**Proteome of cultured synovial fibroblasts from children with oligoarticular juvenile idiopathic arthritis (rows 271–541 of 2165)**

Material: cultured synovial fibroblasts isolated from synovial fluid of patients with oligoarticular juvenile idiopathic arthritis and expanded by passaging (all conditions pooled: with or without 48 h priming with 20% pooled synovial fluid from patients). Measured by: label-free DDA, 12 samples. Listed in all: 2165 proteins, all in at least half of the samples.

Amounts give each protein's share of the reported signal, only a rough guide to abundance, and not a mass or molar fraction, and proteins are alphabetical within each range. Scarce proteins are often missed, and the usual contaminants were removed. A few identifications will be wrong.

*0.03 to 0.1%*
- ACTN1 (Alpha-actinin-1)
- ANP32B (Acidic leucine-rich nuclear phosphoprotein 32 family member B)
- ANXA6 (Annexin A6)
- ARHGDIA (Rho GDP-dissociation inhibitor 1)
- ARL6IP5 (PRA1 family protein 3)
- ARPC5 (Actin-related protein 2/3 complex subunit 5)
- ATP5F1A (ATP synthase F(1) complex subunit alpha, mitochondrial)
- ATP5F1B (ATP synthase F(1) complex subunit beta, mitochondrial)
- ATP5F1D (ATP synthase F(1) complex subunit delta, mitochondrial)
- ATP5PO (ATP synthase peripheral stalk subunit OSCP, mitochondrial)
- BCLAF1 (Bcl-2-associated transcription factor 1)
- CAMP (Cathelicidin antimicrobial peptide)
- CARHSP1 (Calcium-regulated heat-stable protein 1)
- CAT (Catalase)
- CBX3 (Chromobox protein homolog 3)
- CCDC6 (Coiled-coil domain-containing protein 6)
- CDC37 (Hsp90 co-chaperone Cdc37)
- CDC42 (Cell division control protein 42 homolog)
- CHMP1A (Charged multivesicular body protein 1a)
- CMPK1 (UMP-CMP kinase)
- CNPY2 (Protein canopy homolog 2)
- COL3A1 (Collagen alpha-1(III) chain)
- COL6A1 (Collagen alpha-1(VI) chain)
- COX4I1 (Cytochrome c oxidase subunit 4 isoform 1, mitochondrial)
- COX6B1 (Cytochrome c oxidase subunit 6B1)
- CTSD (Cathepsin D)
- CYCS (Cytochrome c)
- DAB2 (Disabled homolog 2)
- DCTPP1 (dCTP pyrophosphatase 1)
- DEK (Protein DEK)
- DENR (Density-regulated protein)
- DLD (Dihydrolipoyl dehydrogenase, mitochondrial)
- DLST (Dihydrolipoyllysine-residue succinyltransferase component of 2-oxoglutarate dehydrogenase complex, mitochondrial)
- DNAJC8 (DnaJ homolog subfamily C member 8)
- DPYSL2 (Dihydropyrimidinase-related protein 2)
- EDF1 (Endothelial differentiation-related factor 1)
- EFHD2 (EF-hand domain-containing protein D2)
- EIF3J (Eukaryotic translation initiation factor 3 subunit J)
- FABP5 (Fatty acid-binding protein 5)
- FAM114A1 (Protein NOXP20)
- FTL (Ferritin light chain)
- FUS (RNA-binding protein FUS)
- GLO1 (Lactoylglutathione lyase)
- GSTO1 (Glutathione S-transferase omega-1)
- GSTP1 (Glutathione S-transferase P)
- HEBP2 (Heme-binding protein 2)
- HINT1 (Adenosine 5'-monophosphoramidase HINT1)
- HMGA1 (High mobility group protein HMG-I/HMG-Y)
- HMGB2 (High mobility group protein B2)
- HMOX1 (Heme oxygenase 1)
- HNRNPAB (Heterogeneous nuclear ribonucleoprotein A/B)
- HNRNPC (Heterogeneous nuclear ribonucleoproteins C1/C2)
- HNRNPDL (Heterogeneous nuclear ribonucleoprotein D-like)
- ITGAM (Integrin alpha-M)
- JPT1 (Jupiter microtubule associated homolog 1)
- JPT2 (Jupiter microtubule associated homolog 2)
- KHDRBS1 (KH domain-containing, RNA-binding, signal transduction-associated protein 1)
- LDHB (L-lactate dehydrogenase B chain)
- LIMA1 (LIM domain and actin-binding protein 1)
- MANF (Mesencephalic astrocyte-derived neurotrophic factor)
- MAPRE1 (Microtubule-associated protein RP/EB family member 1)
- MXRA7 (Matrix-remodeling-associated protein 7)
- MYL12B (Myosin regulatory light chain 12B)
- NAP1L4 (Nucleosome assembly protein 1-like 4)
- NEDD8 (Ubiquitin-like protein NEDD8)
- NSFL1C (NSFL1 cofactor p47)
- NT5E (5'-nucleotidase)
- PCNP (PEST proteolytic signal-containing nuclear protein)
- PDLIM5 (PDZ and LIM domain protein 5)
- PFDN2 (Prefoldin subunit 2)
- PFDN5 (Prefoldin subunit 5)
- PGK1 (Phosphoglycerate kinase 1)
- PGRMC1 (Membrane-associated progesterone receptor component 1)
- PGRMC2 (Membrane-associated progesterone receptor component 2)
- PLS3 (Plastin-3)
- PPP3R1 (Calcineurin subunit B type 1)
- PSIP1 (PC4 and SFRS1-interacting protein)
- PSMA6 (Proteasome subunit alpha type-6)
- PSMA7 (Proteasome subunit alpha type-7)
- PSMB6 (Proteasome subunit beta type-6)
- PSMD4 (26S proteasome non-ATPase regulatory subunit 4)
- PTTG1IP (Pituitary tumor-transforming gene 1 protein-interacting protein)
- RBM14 (RNA-binding protein 14)
- RCN2 (Reticulocalbin-2)
- RPL19 (Large ribosomal subunit protein eL19)
- RPL35 (Large ribosomal subunit protein uL29)
- RPS20 (Small ribosomal subunit protein uS10)
- RPS5 (Small ribosomal subunit protein uS7)
- RPSA (Small ribosomal subunit protein uS2)
- RTRAF (RNA transcription, translation and transport factor protein)
- S100A9 (Protein S100-A9)
- SARNP (SAP domain-containing ribonucleoprotein)
- SCARB2 (Lysosome membrane protein 2)
- SH3BGRL (Adapter SH3BGRL)
- SH3D19 (SH3 domain-containing protein 19)
- SH3GL1 (Endophilin-A2)
- SNRNP70 (U1 small nuclear ribonucleoprotein 70 kDa)
- SRP14 (Signal recognition particle 14 kDa protein)
- SRP9 (Signal recognition particle 9 kDa protein)
- SRRM2 (Serine/arginine repetitive matrix protein 2)
- SRSF3 (Serine/arginine-rich splicing factor 3)
- SRSF7 (Serine/arginine-rich splicing factor 7)
- SRSF9 (Serine/arginine-rich splicing factor 9)
- SSR1 (Translocon-associated protein subunit alpha)
- SUB1 (Activated RNA polymerase II transcriptional coactivator p15)
- SUMO2 (Small ubiquitin-related modifier 2)
- TALDO1 (Transaldolase)
- TCOF1 (Treacle protein)
- TGFB1I1 (Transforming growth factor beta-1-induced transcript 1 protein)
- THRAP3 (Thyroid hormone receptor-associated protein 3)
- TMOD3 (Tropomodulin-3)
- TPR (Nucleoprotein TPR)
- TRA2B (Transformer-2 protein homolog beta)
- TXLNA (Alpha-taxilin)
- TXNDC12 (Thioredoxin domain-containing protein 12)
- YWHAG (14-3-3 protein gamma)

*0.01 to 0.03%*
- ACIN1 (Apoptotic chromatin condensation inducer in the nucleus)
- ALYREF (THO complex subunit 4)
- ANP32A (Acidic leucine-rich nuclear phosphoprotein 32 family member A)
- ARSA (Arylsulfatase A)
- ASPH (Aspartyl/asparaginyl beta-hydroxylase)
- ATOX1 (Copper transport protein ATOX1)
- ATP5PF (ATP synthase peripheral stalk subunit F6, mitochondrial)
- ATXN2L (Ataxin-2-like protein)
- B2M (Beta-2-microglobulin)
- BANF1 (Barrier-to-autointegration factor)
- BCAP31 (B-cell receptor-associated protein 31)
- BIN1 (Myc box-dependent-interacting protein 1)
- BOLA2 (BolA-like protein 2)
- BTF3L4 (Transcription factor BTF3 homolog 4)
- C3 (Complement C3)
- CAP1 (Adenylyl cyclase-associated protein 1)
- CCDC124 (Coiled-coil domain-containing protein 124)
- CCDC50 (Coiled-coil domain-containing protein 50)
- CCT7 (T-complex protein 1 subunit eta)
- CCT8 (T-complex protein 1 subunit theta)
- CD151 (CD151 antigen)
- CDC5L (Cell division cycle 5-like protein)
- CDH11 (Cadherin-11)
- CHMP4A (Charged multivesicular body protein 4a)
- CIAPIN1 (Anamorsin)
- CIRBP (Cold-inducible RNA-binding protein)
- CLU (Clusterin)
- CNBP (CCHC-type zinc finger nucleic acid binding protein)
- COL6A2 (Collagen alpha-2(VI) chain)
- COTL1 (Coactosin-like protein)
- CUTA (Protein CutA)
- DBI (Acyl-CoA-binding protein)
- DDAH2 (Putative hydrolase DDAH2)
- DFFA (DNA fragmentation factor subunit alpha)
- DSTN (Destrin)
- EHD2 (EH domain-containing protein 2)
- EIF3F (Eukaryotic translation initiation factor 3 subunit F)
- EIF4G1 (Eukaryotic translation initiation factor 4 gamma 1)
- EIF5 (Eukaryotic translation initiation factor 5)
- ELOB (Elongin-B)
- ELOC (Elongin-C)
- EMD (Emerin)
- ENG (Endoglin)
- ERC1 (ELKS/Rab6-interacting/CAST family member 1)
- ETFB (Electron transfer flavoprotein subunit beta)
- EWSR1 (RNA-binding protein EWS)
- FAM3C (Protein FAM3C)
- FAU (Ubiquitin-like FUBI-ribosomal protein eS30 fusion protein)
- FKBP2 (Peptidyl-prolyl cis-trans isomerase FKBP2)
- G3BP1 (Ras GTPase-activating protein-binding protein 1)
- GATD3B (Putative glutamine amidotransferase-like class 1 domain-containing protein 3B, mitochondrial)
- GMFB (Glia maturation factor beta)
- GNG12 (Guanine nucleotide-binding protein G(I)/G(S)/G(O) subunit gamma-12)
- GON7 (EKC/KEOPS complex subunit GON7)
- GPNMB (Transmembrane glycoprotein NMB)
- GRN (Progranulin)
- H1-0 (Histone H1.0)
- H2BC18 (Histone H2B type 2-F)
- HNRNPA1 (Heterogeneous nuclear ribonucleoprotein A1)
- HNRNPH3 (Heterogeneous nuclear ribonucleoprotein H3)
- HNRNPM (Heterogeneous nuclear ribonucleoprotein M)
- HYOU1 (Hypoxia up-regulated protein 1)
- IGFBP3 (Insulin-like growth factor-binding protein 3)
- IGFBP7 (Insulin-like growth factor-binding protein 7)
- IKBIP (Inhibitor of nuclear factor kappa-B kinase-interacting protein)
- KPNB1 (Importin subunit beta-1)
- LAMP2 (Lysosome-associated membrane glycoprotein 2)
- LAMTOR5 (Ragulator complex protein LAMTOR5)
- LMNB1 (Lamin-B1)
- LMNB2 (Lamin-B2)
- LYSMD2 (LysM and putative peptidoglycan-binding domain-containing protein 2)
- LZIC (Protein LZIC)
- MKI67 (Proliferation marker protein Ki-67)
- MPO (Myeloperoxidase)
- MPRIP (Myosin phosphatase Rho-interacting protein)
- MRPL12 (Large ribosomal subunit protein bL12m)
- MTAP (S-methyl-5'-thioadenosine phosphorylase)
- MYOF (Myoferlin)
- NDUFAB1 (Acyl carrier protein, mitochondrial)
- NDUFV2 (NADH dehydrogenase [ubiquinone] flavoprotein 2, mitochondrial)
- NENF (Neudesin)
- NME2 (Nucleoside diphosphate kinase B)
- NOLC1 (Nucleolar and coiled-body phosphoprotein 1)
- NPC2 (NPC intracellular cholesterol transporter 2)
- NPTN (Neuroplastin)
- NUDC (Nuclear migration protein nudC)
- OPTN (Optineurin)
- OSTF1 (Osteoclast-stimulating factor 1)
- PALLD (Palladin)
- PAWR (PRKC apoptosis WT1 regulator protein)
- PDLIM4 (PDZ and LIM domain protein 4)
- PFDN1 (Prefoldin subunit 1)
- PPL (Periplakin)
- PPP1R18 (Phostensin)
- PPP2R1A (Serine/threonine-protein phosphatase 2A 65 kDa regulatory subunit A alpha isoform)
- PSMA4 (Proteasome subunit alpha type-4)
- PSMA5 (Proteasome subunit alpha type-5)
- PSMB1 (Proteasome subunit beta type-1)
- PSMB4 (Proteasome subunit beta type-4)
- PSMB5 (Proteasome subunit beta type-5)
- PSMB7 (Proteasome subunit beta type-7)
- PSMD2 (26S proteasome non-ATPase regulatory subunit 2)
- PSME2 (Proteasome activator complex subunit 2)
- PYM1 (Partner of Y14 and mago)
- RAD23A (UV excision repair protein RAD23 homolog A)
- RAI14 (Ankycorbin)
- RBM3 (RNA-binding protein 3)
- RBM8A (RNA-binding protein 8A)
- RNH1 (Ribonuclease inhibitor)
- RPL31 (Large ribosomal subunit protein eL31)
- RPL4 (Large ribosomal subunit protein uL4)
- RPL5 (Large ribosomal subunit protein uL18)
- RPL7A (Large ribosomal subunit protein eL8)
- RPS18 (Small ribosomal subunit protein uS13)
- RPS3A (Small ribosomal subunit protein eS1)
- SDF4 (45 kDa calcium-binding protein)
- SEPTIN9 (Septin-9)
- SERF2 (Small EDRK-rich factor 2)
- SERPINE2 (Glia-derived nexin)
- SFPQ (Splicing factor, proline- and glutamine-rich)
- SGTA (Small glutamine-rich tetratricopeptide repeat-containing protein alpha)
- SNAP29 (Synaptosomal-associated protein 29)
- SNRPA (U1 small nuclear ribonucleoprotein A)
- SNRPD2 (Small nuclear ribonucleoprotein Sm D2)
- SNX12 (Sorting nexin-12)
- SNX3 (Sorting nexin-3)
- SOD2 (Superoxide dismutase [Mn], mitochondrial)
- SPARC (SPARC)
- SRI (Sorcin)
- SRRM1 (Serine/arginine repetitive matrix protein 1)
- STAU1 (Double-stranded RNA-binding protein Staufen homolog 1)
- STX12 (Syntaxin-12)
- STX4 (Syntaxin-4)
- STX7 (Syntaxin-7)
- SZRD1 (SUZ RNA-binding domain-containing)
- TAF15 (TATA-binding protein-associated factor 2N)
- TCEA1 (Transcription elongation factor A protein 1)
- TFG (Protein TFG)
- THBS1 (Thrombospondin-1)
- TMA7 (Translation machinery-associated protein 7)
- TMPO (Lamina-associated polypeptide 2, isoform alpha)
- TOM1 (Target of Myb1 membrane trafficking protein)
- TRIM28 (Transcription intermediary factor 1-beta)
- TUBA4A (Tubulin alpha-4A chain)
- TUFM (Elongation factor Tu, mitochondrial)
- UGDH (UDP-glucose 6-dehydrogenase)
- UQCRH (Cytochrome b-c1 complex subunit 6, mitochondrial)
- VAPA (Vesicle-associated membrane protein-associated protein A)
- VAPB (Vesicle-associated membrane protein-associated protein B/C)
- VAT1 (Synaptic vesicle membrane protein VAT-1 homolog)
- VBP1 (Prefoldin subunit 3)
- XRCC5 (X-ray repair cross-complementing protein 5)
- XRCC6 (X-ray repair cross-complementing protein 6)
- YBX3 (Y-box-binding protein 3)
- YWHAH (14-3-3 protein eta)